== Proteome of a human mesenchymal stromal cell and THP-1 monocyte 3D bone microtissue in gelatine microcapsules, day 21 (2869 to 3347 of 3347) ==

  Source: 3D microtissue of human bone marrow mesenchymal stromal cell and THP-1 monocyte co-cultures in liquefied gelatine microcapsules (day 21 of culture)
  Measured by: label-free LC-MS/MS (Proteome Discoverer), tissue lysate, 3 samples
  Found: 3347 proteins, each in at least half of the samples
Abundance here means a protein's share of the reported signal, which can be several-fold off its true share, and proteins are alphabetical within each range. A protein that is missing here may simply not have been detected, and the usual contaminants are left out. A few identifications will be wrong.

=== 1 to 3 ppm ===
Gene,Accession,Protein
AASDHPPT,Q9NRN7,L-aminoadipate-semialdehyde dehydrogenase-phosphopantetheinyl transferase
ACOT8,O14734,Acyl-coenzyme A thioesterase 8
ACP5,P13686,Tartrate-resistant acid phosphatase type 5
ADAMTS13,Q76LX8,A disintegrin and metalloproteinase with thrombospondin motifs 13
ADISSP,Q9GZN8,Adipose-secreted signaling protein
ALG12,Q9BV10,"Dol-P-Man:Man(7)GlcNAc(2)-PP-Dol alpha-1,6-mannosyltransferase"
ALG3,Q92685,"Dol-P-Man:Man(5)GlcNAc(2)-PP-Dol alpha-1,3-mannosyltransferase"
ANKRD44,Q8N8A2,Serine/threonine-protein phosphatase 6 regulatory ankyrin repeat subunit B
ANTXR1,Q9H6X2,Anthrax toxin receptor 1
ANXA8,P13928,Annexin A8
AOAH,P28039,Acyloxyacyl hydrolase
APIP,Q96GX9,Methylthioribulose-1-phosphate dehydratase
ARHGAP17,Q68EM7,Rho GTPase-activating protein 17
ARHGAP35,Q9NRY4,Rho GTPase-activating protein 35
ARRDC1,Q8N5I2,Arrestin domain-containing protein 1
ASCC3,Q8N3C0,Activating signal cointegrator 1 complex subunit 3
ATXN2L,Q8WWM7,Ataxin-2-like protein
BAG6,P46379,Large proline-rich protein BAG6
BCKDHA,P12694,"2-oxoisovalerate dehydrogenase subunit alpha, mitochondrial"
C11orf98,E9PRG8,Uncharacterized protein C11orf98
CD4,P01730,T-cell surface glycoprotein CD4
CHAD,O15335,Chondroadherin
CHD3,Q12873,Chromodomain-helicase-DNA-binding protein 3
CHSY1,Q86X52,Chondroitin sulfate synthase 1
CHTOP,Q9Y3Y2,Chromatin target of PRMT1 protein
CLCN3,P51790,H(+)/Cl(-) exchange transporter 3
CLEC11A,Q9Y240,C-type lectin domain family 11 member A
CLN3,Q13286,Battenin
CLUH,O75153,Clustered mitochondria protein homolog
CLYBL,Q8N0X4,"Citramalyl-CoA lyase, mitochondrial"
CNK3/IPCEF1,G9CGD6,CNK3/IPCEF1 fusion protein
CNTN1,Q12860,Contactin-1
CNTNAP1,P78357,Contactin-associated protein 1
COL11A1,P12107,Collagen alpha-1(XI) chain
COLEC12,Q5KU26,Collectin-12
CST3,P01034,Cystatin-C
CUSTOS,Q96C57,Protein CUSTOS
CYB5R2,Q6BCY4,NADH-cytochrome b5 reductase 2
CYFIP2,Q96F07,Cytoplasmic FMR1-interacting protein 2
CYP1B1,Q16678,Cytochrome P450 1B1
CZIB,Q9NWV4,CXXC motif containing zinc binding protein
DDAH2,O95865,Putative hydrolase DDAH2
DECR2,Q9NUI1,"Peroxisomal 2,4-dienoyl-CoA reductase [(3E)-enoyl-CoA-producing]"
DENND10,Q8TCE6,DENN domain-containing protein 10
DHRS7B,Q6IAN0,Dehydrogenase/reductase SDR family member 7B
DHX29,Q7Z478,ATP-dependent RNA helicase DHX29
DHX30,Q7L2E3,ATP-dependent RNA helicase DHX30
DNAJC21,Q5F1R6,DnaJ homolog subfamily C member 21
DOCK11,Q5JSL3,Dedicator of cytokinesis protein 11
DPY19L1,Q2PZI1,Protein C-mannosyl-transferase DPY19L1
EDEM1,Q92611,ER degradation-enhancing alpha-mannosidase-like protein 1
EIF3K,Q9UBQ5,Eukaryotic translation initiation factor 3 subunit K
ELF1,P32519,ETS-related transcription factor Elf-1
ELP1,O95163,Elongator complex protein 1
ELP3,Q9H9T3,Elongator complex protein 3
EPB41L1,Q9H4G0,Band 4.1-like protein 1
EVA1B,Q9NVM1,Protein eva-1 homolog B
EXOC8,Q8IYI6,Exocyst complex component 8
EXOG,Q9Y2C4,"Nuclease EXOG, mitochondrial"
EXOSC10,Q01780,Exosome complex component 10
EXT1,Q16394,Exostosin-1
FAM114A1,Q8IWE2,Protein NOXP20
FRZB,Q92765,Secreted frizzled-related protein 3
G3BP2,Q9UN86,Ras GTPase-activating protein-binding protein 2
GATD1,Q8NB37,Glutamine amidotransferase-like class 1 domain-containing protein 1
GDF15,Q99988,Growth/differentiation factor 15
GRPEL1,Q9HAV7,"GrpE protein homolog 1, mitochondrial"
GSK3B,P49841,Glycogen synthase kinase-3 beta
GSPT2,Q8IYD1,Eukaryotic peptide chain release factor GTP-binding subunit ERF3B
GSTM2,P28161,Glutathione S-transferase Mu 2
GTF2B,Q00403,Transcription initiation factor IIB
HMBS,P08397,Porphobilinogen deaminase
HSD17B7,P56937,3-keto-steroid reductase/17-beta-hydroxysteroid dehydrogenase 7
IL4I1,Q96RQ9,L-amino-acid oxidase
ITM2B,Q9Y287,Integral membrane protein 2B
ITPR3,Q14573,"Inositol 1,4,5-trisphosphate-gated calcium channel ITPR3"
JMJD6,Q6NYC1,Bifunctional arginine demethylase and lysyl-hydroxylase JMJD6
JTB,O76095,Protein JTB
KCTD10,Q9H3F6,BTB/POZ domain-containing adapter for CUL3-mediated RhoA degradation protein 3
LAMB2,P55268,Laminin subunit beta-2
LRRC15,Q8TF66,Leucine-rich repeat-containing protein 15
MAIP1,Q8WWC4,"m-AAA protease-interacting protein 1, mitochondrial"
MAP2K3,P46734,Dual specificity mitogen-activated protein kinase kinase 3
MASP1,P48740,Mannan-binding lectin serine protease 1
MAT2B,Q9NZL9,Methionine adenosyltransferase 2 subunit beta
MORF4L2,Q15014,Mortality factor 4-like protein 2
MPHOSPH8,Q99549,M-phase phosphoprotein 8
MRPL24,Q96A35,Large ribosomal subunit protein uL24m
NAGPA,Q9UK23,N-acetylglucosamine-1-phosphodiester alpha-N-acetylglucosaminidase
NECAP2,Q9NVZ3,Adaptin ear-binding coat-associated protein 2
NEMF,O60524,Ribosome quality control complex subunit NEMF
NHLRC2,Q8NBF2,NHL repeat-containing protein 2
NIP7,Q9Y221,60S ribosome subunit biogenesis protein NIP7 homolog
NUP85,Q9BW27,Nuclear pore complex protein Nup85
OGFOD3,Q6PK18,2-oxoglutarate and iron-dependent oxygenase domain-containing protein 3
OSTF1,Q92882,Osteoclast-stimulating factor 1
OTUD6B,Q8N6M0,Deubiquitinase OTUD6B
PAFAH1B2,P68402,Platelet-activating factor acetylhydrolase IB subunit alpha2
PARVB,Q9HBI1,Beta-parvin
PCDHGA4,Q9Y5G9,Protocadherin gamma-A4
PDP1,Q9P0J1,"[Pyruvate dehydrogenase [acetyl-transferring]]-phosphatase 1, mitochondrial"
PI4KA,P42356,Phosphatidylinositol 4-kinase alpha
PIP4K2C,Q8TBX8,Phosphatidylinositol 5-phosphate 4-kinase type-2 gamma
PLCG1,P19174,"1-phosphatidylinositol 4,5-bisphosphate phosphodiesterase gamma-1"
PLGRKT,Q9HBL7,Plasminogen receptor (KT)
PMM2,O15305,Phosphomannomutase 2
POGLUT1,Q8NBL1,Protein O-glucosyltransferase 1
POP1,Q99575,Ribonucleases P/MRP protein subunit POP1
PPFIBP1,Q86W92,Liprin-beta-1
PPOX,P50336,Protoporphyrinogen oxidase
PSME3,P61289,Proteasome activator complex subunit 3
PSMG2,Q969U7,Proteasome assembly chaperone 2
PTP4A1,Q93096,Protein tyrosine phosphatase type IVA 1
PTPN9,P43378,Tyrosine-protein phosphatase non-receptor type 9
RAB11FIP5,Q9BXF6,Rab11 family-interacting protein 5
RAB33A,Q14088,Ras-related protein Rab-33A
RAB34,Q9BZG1,Ras-related protein Rab-34
RAB9A,P51151,Ras-related protein Rab-9A
RANBP2,P49792,E3 SUMO-protein ligase RanBP2
RBBP6,Q7Z6E9,E3 ubiquitin-protein ligase RBBP6
RBM12,Q9NTZ6,RNA-binding protein 12
RSRC1,Q96IZ7,Serine/Arginine-related protein 53
SCAF4,O95104,SR-related and CTD-associated factor 4
SCYL1,Q96KG9,N-terminal kinase-like protein
SCYL2,Q6P3W7,SCY1-like protein 2
SELENBP1,Q13228,Methanethiol oxidase
SH3GLB1,Q9Y371,Endophilin-B1
SIDT2,Q8NBJ9,SID1 transmembrane family member 2
SIL1,Q9H173,Nucleotide exchange factor SIL1
SLC12A9,Q9BXP2,Solute carrier family 12 member 9
SMG1,Q96Q15,Serine/threonine-protein kinase SMG1
SQLE,Q14534,Squalene monooxygenase
SRC,P12931,Proto-oncogene tyrosine-protein kinase Src
STAB1,Q9NY15,Stabilin-1
STAMBP,O95630,STAM-binding protein
STAT5A,P42229,Signal transducer and activator of transcription 5A
STAU2,Q9NUL3,Double-stranded RNA-binding protein Staufen homolog 2
STK3,Q13188,Serine/threonine-protein kinase 3
TAOK1,Q7L7X3,Serine/threonine-protein kinase TAO1
TBK1,Q9UHD2,Serine/threonine-protein kinase TBK1
TGFB2,P61812,Transforming growth factor beta-2 proprotein
THOC3,Q96J01,THO complex subunit 3
TLE4,Q04727,Transducin-like enhancer protein 4
TLR2,O60603,Toll-like receptor 2
TMEM63B,Q5T3F8,Mechanosensitive cation channel TMEM63B
TMEM65,Q6PI78,Transmembrane protein 65
TMF1,P82094,TATA element modulatory factor
TOM1,O60784,Target of Myb1 membrane trafficking protein
TOR1AIP2,Q8NFQ8,Torsin-1A-interacting protein 2
TRAPPC1,Q9Y5R8,Trafficking protein particle complex subunit 1
TRIP10,Q15642,Cdc42-interacting protein 4
TRIR,Q9BQ61,Telomerase RNA component interacting RNase
TUBB4A,P04350,Tubulin beta-4A chain
TYMP,P19971,Thymidine phosphorylase
UBA5,Q9GZZ9,Ubiquitin-like modifier-activating enzyme 5
UBE3A,Q05086,Ubiquitin-protein ligase E3A
UBE3C,Q15386,Ubiquitin-protein ligase E3C
UBE4A,Q14139,Ubiquitin conjugation factor E4 A
UPF2,Q9HAU5,Regulator of nonsense transcripts 2
UPF3B,Q9BZI7,Regulator of nonsense transcripts 3B
USP10,Q14694,Ubiquitin carboxyl-terminal hydrolase 10
VPS16,Q9H269,Vacuolar protein sorting-associated protein 16 homolog
VPS18,Q9P253,Vacuolar protein sorting-associated protein 18 homolog
VPS26C,O14972,Vacuolar protein sorting-associated protein 26C
VPS33B,Q9H267,Vacuolar protein sorting-associated protein 33B
WDFY4,Q6ZS81,WD repeat- and FYVE domain-containing protein 4
WIPI2,Q9Y4P8,WD repeat domain phosphoinositide-interacting protein 2
XRCC1,P18887,DNA repair protein XRCC1
XXYLT1,Q8NBI6,Xyloside xylosyltransferase 1

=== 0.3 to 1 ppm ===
Gene,Protein id,Description
ABCF3,Q9NUQ8,ATP-binding cassette sub-family F member 3
ACAD8,Q9UKU7,"Isobutyryl-CoA dehydrogenase, mitochondrial"
ACHE,P22303,Acetylcholinesterase
ACP3,P15309,Prostatic acid phosphatase
ACSL5,Q9ULC5,Long-chain-fatty-acid--CoA ligase 5
ADA,P00813,Adenosine deaminase
ADAMTS4,O75173,A disintegrin and metalloproteinase with thrombospondin motifs 4
AGPAT1,Q99943,1-acyl-sn-glycerol-3-phosphate acyltransferase alpha
AK3,Q9UIJ7,"GTP:AMP phosphotransferase AK3, mitochondrial"
AKAP8L,Q9ULX6,A-kinase anchor protein 8-like
AKR1B10,O60218,Aldo-keto reductase family 1 member B10
ANAPC1,Q9H1A4,Anaphase-promoting complex subunit 1
ANGPTL4,Q9BY76,Angiopoietin-related protein 4
ANKRD13D,Q6ZTN6,Ankyrin repeat domain-containing protein 13D
ANKRD17,O75179,Ankyrin repeat domain-containing protein 17
AOC3,Q16853,Amine oxidase [copper-containing] 3
APOBEC3G,Q9HC16,DNA dC->dU-editing enzyme APOBEC-3G
ARHGEF7,Q14155,Rho guanine nucleotide exchange factor 7
ARMC9,Q7Z3E5,LisH domain-containing protein ARMC9
ATAD1,Q8NBU5,Outer mitochondrial transmembrane helix translocase
ATL2,Q8NHH9,Atlastin-2
ATP2C1,P98194,Calcium-transporting ATPase type 2C member 1
ATXN10,Q9UBB4,Ataxin-10
ATXN2,Q99700,Ataxin-2
BAZ1B,Q9UIG0,Tyrosine-protein kinase BAZ1B
BCCIP,Q9P287,BRCA2 and CDKN1A-interacting protein
BCKDHB,P21953,"2-oxoisovalerate dehydrogenase subunit beta, mitochondrial"
BCS1L,Q9Y276,Mitochondrial chaperone BCS1
BIRC6,Q9NR09,Dual E2 ubiquitin-conjugating enzyme/E3 ubiquitin-protein ligase BIRC6
BNIP2,Q12982,BCL2/adenovirus E1B 19 kDa protein-interacting protein 2
BTN3A3,O00478,Butyrophilin subfamily 3 member A3
C6orf47,O95873,Uncharacterized protein C6orf47
CA9,Q16790,Carbonic anhydrase 9
CARHSP1,Q9Y2V2,Calcium-regulated heat-stable protein 1
CC2D1A,Q6P1N0,Coiled-coil and C2 domain-containing protein 1A
CCDC90B,Q9GZT6,"Coiled-coil domain-containing protein 90B, mitochondrial"
CCNK,O75909,Cyclin-K
CD164,Q04900,Sialomucin core protein 24
CDC23,Q9UJX2,Cell division cycle protein 23 homolog
CEMIP2,Q9UHN6,Cell surface hyaluronidase CEMIP2
CEPT1,Q9Y6K0,Choline/ethanolaminephosphotransferase 1
CES2,O00748,Cocaine esterase
CHD1L,Q86WJ1,Chromodomain-helicase-DNA-binding protein 1-like
CHERP,Q8IWX8,Calcium homeostasis endoplasmic reticulum protein
CHPF2,Q9P2E5,Chondroitin sulfate glucuronyltransferase
CLASP1,Q7Z460,CLIP-associating protein 1
COG2,Q14746,Conserved oligomeric Golgi complex subunit 2
COL21A1,Q96P44,Collagen alpha-1(XXI) chain
COMMD4,Q9H0A8,COMM domain-containing protein 4
CRYAB,P02511,Alpha-crystallin B chain
CRYZL1,O95825,Quinone oxidoreductase-like protein 1
CSTF1,Q05048,Cleavage stimulation factor subunit 1
DAZAP1,Q96EP5,DAZ-associated protein 1
DBR1,Q9UK59,Lariat debranching enzyme
DCTD,P32321,Deoxycytidylate deaminase
DDR2,Q16832,Discoidin domain-containing receptor 2
DDX10,Q13206,Probable ATP-dependent RNA helicase DDX10
DDX41,Q9UJV9,Probable ATP-dependent RNA helicase DDX41
DENND4B,O75064,DENN domain-containing protein 4B
DENND4C,Q5VZ89,DENN domain-containing protein 4C
DHX36,Q9H2U1,ATP-dependent DNA/RNA helicase DHX36
DIAPH2,O60879,Protein diaphanous homolog 2
DIP2A,Q14689,Disco-interacting protein 2 homolog A
DNAJC17,Q9NVM6,DnaJ homolog subfamily C member 17
DNMT1,P26358,DNA (cytosine-5)-methyltransferase 1
DNPH1,O43598,5-hydroxymethyl-dUMP N-hydrolase
ECI2,O75521,Enoyl-CoA delta isomerase 2
ELAC2,Q9BQ52,Zinc phosphodiesterase ELAC protein 2
ELOC,Q15369,Elongin-C
EML3,Q32P44,Echinoderm microtubule-associated protein-like 3
ENPP2,Q13822,Autotaxin
EPS15L1,Q9UBC2,Epidermal growth factor receptor substrate 15-like 1
ERC1,Q8IUD2,ELKS/Rab6-interacting/CAST family member 1
EVL,Q9UI08,Ena/VASP-like protein
EXOC4,Q96A65,Exocyst complex component 4
FBXO6,Q9NRD1,F-box only protein 6
FCHO2,Q0JRZ9,F-BAR domain only protein 2
FGGY,Q96C11,FGGY carbohydrate kinase domain-containing protein
FMR1,Q06787,Fragile X messenger ribonucleoprotein 1
FOCAD,Q5VW36,Focadhesin
FRG1,Q14331,Protein FRG1
FRYL,O94915,Protein furry homolog-like
FUBP1,Q96AE4,Far upstream element-binding protein 1
GADD45GIP1,Q8TAE8,Large ribosomal subunit protein mL64
GALK2,Q01415,N-acetylgalactosamine kinase
GEMIN5,Q8TEQ6,Gem-associated protein 5
GIT2,Q14161,ARF GTPase-activating protein GIT2
GMFB,P60983,Glia maturation factor beta
GNL2,Q13823,Nucleolar GTP-binding protein 2
GNL3,Q9BVP2,Guanine nucleotide-binding protein-like 3
GNPTG,Q9UJJ9,N-acetylglucosamine-1-phosphotransferase subunit gamma
GOLGA4,Q13439,Golgin subfamily A member 4
GOLM2,Q6P4E1,Protein GOLM2
GPN1,Q9HCN4,GPN-loop GTPase 1
GSK3A,P49840,Glycogen synthase kinase-3 alpha
GTPBP1,O00178,GTP-binding protein 1
HARS2,P49590,"Histidine--tRNA ligase, mitochondrial"
HLA-E,P13747,"HLA class I histocompatibility antigen, alpha chain E"
HNRNPA1L3,A0A2R8Y4L2,Heterogeneous nuclear ribonucleoprotein A1-like 3
HTT,P42858,Huntingtin
IKBKB,O14920,Inhibitor of nuclear factor kappa-B kinase subunit beta
IMPACT,Q9P2X3,Protein IMPACT
IPO11,Q9UI26,Importin-11
IQGAP2,Q13576,Ras GTPase-activating-like protein IQGAP2
IRAK3,Q9Y616,Interleukin-1 receptor-associated kinase 3
IREB2,P48200,Iron-responsive element-binding protein 2
IRF3,Q14653,Interferon regulatory factor 3
ITPA,Q9BY32,Inosine triphosphate pyrophosphatase
KIF13B,Q9NQT8,Kinesin-like protein KIF13B
LAIR1,Q6GTX8,Leukocyte-associated immunoglobulin-like receptor 1
LGALS8,O00214,Galectin-8
LIG1,P18858,DNA ligase 1
LLGL1,Q15334,Lethal(2) giant larvae protein homolog 1
LMF1,Q96S06,Lipase maturation factor 1
LRRC8D,Q7L1W4,Volume-regulated anion channel subunit LRRC8D
LRRFIP2,Q9Y608,Leucine-rich repeat flightless-interacting protein 2
LYST,Q99698,Lysosomal-trafficking regulator
MAN1A2,O60476,"Mannosyl-oligosaccharide 1,2-alpha-mannosidase IB"
MAP3K20,Q9NYL2,Mitogen-activated protein kinase kinase kinase 20
MFAP4,P55083,Microfibril-associated glycoprotein 4
MFN2,O95140,Mitofusin-2
MINK1,Q8N4C8,Misshapen-like kinase 1
MIOS,Q9NXC5,GATOR2 complex protein MIOS
MORF4L1,Q9UBU8,Mortality factor 4-like protein 1
MRPL2,Q5T653,Large ribosomal subunit protein uL2m
MRPL3,P09001,Large ribosomal subunit protein uL3m
MRPL38,Q96DV4,Large ribosomal subunit protein mL38
MRPL39,Q9NYK5,Large ribosomal subunit protein mL39
MRPL4,Q9BYD3,Large ribosomal subunit protein uL4m
MRPL58,Q14197,Large ribosomal subunit protein mL62
MRPS18A,Q9NVS2,Large ribosomal subunit protein mL66
MRPS22,P82650,Small ribosomal subunit protein mS22
MRPS27,Q92552,Small ribosomal subunit protein mS27
MRPS31,Q92665,Small ribosomal subunit protein mS31
MTMR9,Q96QG7,Myotubularin-related protein 9
MTR,Q99707,Methionine synthase
MTX1,Q13505,Metaxin-1
MYH15,Q9Y2K3,Myosin-15
NAA10,P41227,N-alpha-acetyltransferase 10
NAA16,Q6N069,"N-alpha-acetyltransferase 16, NatA auxiliary subunit"
NAT1,P18440,Arylamine N-acetyltransferase 1
NAT10,Q9H0A0,RNA cytidine acetyltransferase
NCAPD2,Q15021,Condensin complex subunit 1
NCOA5,Q9HCD5,Nuclear receptor coactivator 5
NDUFAF1,Q9Y375,"Complex I intermediate-associated protein 30, mitochondrial"
NDUFS5,O43920,NADH dehydrogenase [ubiquinone] iron-sulfur protein 5
NELFCD,Q8IXH7,Negative elongation factor C/D
NEO1,Q92859,Neogenin
NISCH,Q9Y2I1,Nischarin
NIT1,Q86X76,Deaminated glutathione amidase
NOC2L,Q9Y3T9,Nucleolar complex protein 2 homolog
NPTX1,Q15818,Neuronal pentraxin-1
NT5DC2,Q9H857,5'-nucleotidase domain-containing protein 2
NUDT18,Q6ZVK8,8-oxo-dGDP phosphatase NUDT18
NUP214,P35658,Nuclear pore complex protein Nup214
NXN,Q6DKJ4,Nucleoredoxin
ORM2,P19652,Alpha-1-acid glycoprotein 2
OSBPL1A,Q9BXW6,Oxysterol-binding protein-related protein 1
PCNP,Q8WW12,PEST proteolytic signal-containing nuclear protein
PDGFRA,P16234,Platelet-derived growth factor receptor alpha
PELP1,Q8IZL8,"Proline-, glutamic acid- and leucine-rich protein 1"
PES1,O00541,Pescadillo homolog
PGPEP1,Q9NXJ5,Pyroglutamyl-peptidase 1
PIK3C3,Q8NEB9,Phosphatidylinositol 3-kinase catalytic subunit type 3
PIK3R2,O00459,Phosphatidylinositol 3-kinase regulatory subunit beta
PIK3R4,Q99570,Phosphoinositide 3-kinase regulatory subunit 4
PIN1,Q13526,Peptidyl-prolyl cis-trans isomerase NIMA-interacting 1
PLA2G15,Q8NCC3,Lysosomal phospholipase A and acyltransferase
PLBD1,Q6P4A8,Phospholipase B-like 1
PNKD,Q8N490,Probable thioesterase PNKD
PNPLA6,Q8IY17,Patatin-like phospholipase domain-containing protein 6
PPM1A,P35813,Protein phosphatase 1A
PPM1G,O15355,Protein phosphatase 1G
PPP1R9B,Q96SB3,Neurabin-2
PPP2R5E,Q16537,Serine/threonine-protein phosphatase 2A 56 kDa regulatory subunit epsilon isoform
PPP6R1,Q9UPN7,Serine/threonine-protein phosphatase 6 regulatory subunit 1
PQBP1,O60828,Polyglutamine-binding protein 1
PRKRA,O75569,Interferon-inducible double-stranded RNA-dependent protein kinase activator A
PRP4K,Q13523,Serine/threonine-protein kinase PRP4 homolog
PSMD10,O75832,26S proteasome non-ATPase regulatory subunit 10
PSPC1,Q8WXF1,Paraspeckle component 1
PTGDS,P41222,Prostaglandin-H2 D-isomerase
PTGR2,Q8N8N7,Prostaglandin reductase 2
PWP2,Q15269,Periodic tryptophan protein 2 homolog
QSOX2,Q6ZRP7,Sulfhydryl oxidase 2
RAB2B,Q8WUD1,Ras-related protein Rab-2B
RANBP9,Q96S59,Ran-binding protein 9
RAP2C,Q9Y3L5,Ras-related protein Rap-2c
RETREG2,Q8NC44,Reticulophagy regulator 2
REXO4,Q9GZR2,RNA exonuclease 4
RHOT2,Q8IXI1,Mitochondrial Rho GTPase 2
RIGI,O95786,Antiviral innate immune response receptor RIG-I
RMC1,Q96DM3,Regulator of MON1-CCZ1 complex
RMDN3,Q96TC7,Regulator of microtubule dynamics protein 3
RMND1,Q9NWS8,Required for meiotic nuclear division protein 1 homolog
RNASE4,P34096,Ribonuclease 4
RPP30,P78346,Ribonuclease P protein subunit p30
RPTOR,Q8N122,Regulatory-associated protein of mTOR
RRP15,Q9Y3B9,RRP15-like protein
RYBP,Q8N488,RING1 and YY1-binding protein
SAMD9,Q5K651,Sterile alpha motif domain-containing protein 9
SEPHS2,Q99611,"Selenide, water dikinase 2"
SH3BP1,Q9Y3L3,SH3 domain-binding protein 1
SLC16A7,O60669,Monocarboxylate transporter 2
SLC27A1,Q6PCB7,Long-chain fatty acid transport protein 1
SLC27A4,Q6P1M0,Long-chain fatty acid transport protein 4
SLC30A9,Q6PML9,"Proton-coupled zinc antiporter SLC30A9, mitochondrial"
SLC7A6,Q92536,Y+L amino acid transporter 2
SLC9A6,Q92581,Sodium/hydrogen exchanger 6
SLIT2,O94813,Slit homolog 2 protein
SLIT3,O75094,Slit homolog 3 protein
SMARCC1,Q92922,SWI/SNF complex subunit SMARCC1
SNW1,Q13573,SNW domain-containing protein 1
SQSTM1,Q13501,Sequestosome-1
SRPK2,P78362,SRSF protein kinase 2
SRSF9,Q13242,Serine/arginine-rich splicing factor 9
STEAP1,Q9UHE8,STEAP1 protein
STK11IP,Q8N1F8,Serine/threonine-protein kinase 11-interacting protein
STRN3,Q13033,Striatin-3
SUMF2,Q8NBJ7,Inactive C-alpha-formylglycine-generating enzyme 2
SUPV3L1,Q8IYB8,"ATP-dependent RNA helicase SUPV3L1, mitochondrial"
SYMPK,Q92797,Symplekin
TBCC,Q15814,Tubulin-specific chaperone C
TGFBR3,Q03167,Transforming growth factor beta receptor type 3
THYN1,Q9P016,Thymocyte nuclear protein 1
TIA1,P31483,Cytotoxic granule associated RNA binding protein TIA1
TMEM192,Q8IY95,Transmembrane protein 192
TMEM201,Q5SNT2,Transmembrane protein 201
TMEM47,Q9BQJ4,Transmembrane protein 47
TNFRSF10B,O14763,Tumor necrosis factor receptor superfamily member 10B
TOR1B,O14657,Torsin-1B
TRAPPC11,Q7Z392,Trafficking protein particle complex subunit 11
TRAPPC13,A5PLN9,Trafficking protein particle complex subunit 13
TRAPPC8,Q9Y2L5,Trafficking protein particle complex subunit 8
TRIP12,Q14669,E3 ubiquitin-protein ligase TRIP12
TRIP4,Q15650,Activating signal cointegrator 1
TRIP6,Q15654,Thyroid receptor-interacting protein 6
TRMT1,Q9NXH9,tRNA (guanine(26)-N(2))-dimethyltransferase
TRNT1,Q96Q11,"CCA tRNA nucleotidyltransferase 1, mitochondrial"
TSNAX,Q99598,Translin-associated protein X
TUBGCP2,Q9BSJ2,Gamma-tubulin complex component 2
UAP1L1,Q3KQV9,UDP-N-acetylhexosamine pyrophosphorylase-like protein 1
UBAC2,Q8NBM4,Ubiquitin-associated domain-containing protein 2
UBE4B,O95155,Ubiquitin conjugation factor E4 B
UBP1,Q9NZI7,Upstream-binding protein 1
UBR1,Q8IWV7,E3 ubiquitin-protein ligase UBR1
UEVLD,Q8IX04,Ubiquitin-conjugating enzyme E2 variant 3
UROD,P06132,Uroporphyrinogen decarboxylase
USP48,Q86UV5,Ubiquitin carboxyl-terminal hydrolase 48
VAPB,O95292,Vesicle-associated membrane protein-associated protein B/C
VRK1,Q99986,Serine/threonine-protein kinase VRK1
WDR36,Q8NI36,WD repeat-containing protein 36
WDR70,Q9NW82,WD repeat-containing protein 70
WDR82,Q6UXN9,WD repeat-containing protein 82
YIF1A,O95070,Protein YIF1A
ZFPL1,O95159,Zinc finger protein-like 1
ZFR,Q96KR1,Zinc finger RNA-binding protein
ZFYVE16,Q7Z3T8,Zinc finger FYVE domain-containing protein 16

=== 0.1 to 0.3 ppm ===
Gene name,Protein id,Protein name
ADSS1,Q8N142,Adenylosuccinate synthetase isozyme 1
ANKRD28,O15084,Serine/threonine-protein phosphatase 6 regulatory ankyrin repeat subunit A
ARSA,P15289,Arylsulfatase A
ASAP2,O43150,"Arf-GAP with SH3 domain, ANK repeat and PH domain-containing protein 2"
CDC16,Q13042,Cell division cycle protein 16 homolog
CPA4,Q9UI42,Carboxypeptidase A4
DDX50,Q9BQ39,ATP-dependent RNA helicase DDX50
DHFR,P00374,Dihydrofolate reductase
DNAJC5B,Q9UF47,DnaJ homolog subfamily C member 5B
DOCK5,Q9H7D0,Dedicator of cytokinesis protein 5
FHOD1,Q9Y613,FH1/FH2 domain-containing protein 1
FYCO1,Q9BQS8,FYVE and coiled-coil domain-containing protein 1
GIGYF2,Q6Y7W6,GRB10-interacting GYF protein 2
GTF3C4,Q9UKN8,General transcription factor 3C polypeptide 4
IFI30,P13284,Gamma-interferon-inducible lysosomal thiol reductase
IFIT1,P09914,Antiviral innate immune response effector IFIT1
INA,Q16352,Alpha-internexin
INTS3,Q68E01,Integrator complex subunit 3
KIRREL1,Q96J84,Kin of IRRE-like protein 1
LCP2,Q13094,Lymphocyte cytosolic protein 2
LDLR,P01130,Low-density lipoprotein receptor
LGALS7,P47929,Galectin-7
LIMK1,P53667,LIM domain kinase 1
LSM4,Q9Y4Z0,U6 snRNA-associated Sm-like protein LSm4
MAPK13,O15264,Mitogen-activated protein kinase 13
MELTF,P08582,Melanotransferrin
MYEF2,Q9P2K5,Myelin expression factor 2
NPEPL1,Q8NDH3,Probable aminopeptidase NPEPL1
OAS1,P00973,2'-5'-oligoadenylate synthase 1
OGFRL1,Q5TC84,Opioid growth factor receptor-like protein 1
PACS2,Q86VP3,Phosphofurin acidic cluster sorting protein 2
PHKA1,P46020,"Phosphorylase b kinase regulatory subunit alpha, skeletal muscle isoform"
PLEKHA2,Q9HB19,Pleckstrin homology domain-containing family A member 2
PPP1R8,Q12972,Nuclear inhibitor of protein phosphatase 1
PPP4R3A,Q6IN85,Serine/threonine-protein phosphatase 4 regulatory subunit 3A
PRG4,Q92954,Proteoglycan 4
RAB33B,Q9H082,Ras-related protein Rab-33B
RBBP7,Q16576,Histone-binding protein RBBP7
RRM2,P31350,Ribonucleoside-diphosphate reductase subunit M2
SASH3,O75995,SAM and SH3 domain-containing protein 3
SLC15A3,Q8IY34,Solute carrier family 15 member 3
STAG1,Q8WVM7,Cohesin subunit SA-1
TRIM56,Q9BRZ2,E3 ubiquitin-protein ligase TRIM56
TRRAP,Q9Y4A5,Transformation/transcription domain-associated protein
UCK2,Q9BZX2,Uridine-cytidine kinase 2
USP47,Q96K76,Ubiquitin carboxyl-terminal hydrolase 47
VBP1,P61758,Prefoldin subunit 3
ZNF706,Q9Y5V0,Zinc finger protein 706
ZYG11B,Q9C0D3,Protein zyg-11 homolog B

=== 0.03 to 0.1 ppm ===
Gene,Accession,Description
ASPSCR1,Q9BZE9,Tether containing UBX domain for GLUT4
CELF2,O95319,CUGBP Elav-like family member 2
MRPL16,Q9NX20,Large ribosomal subunit protein uL16m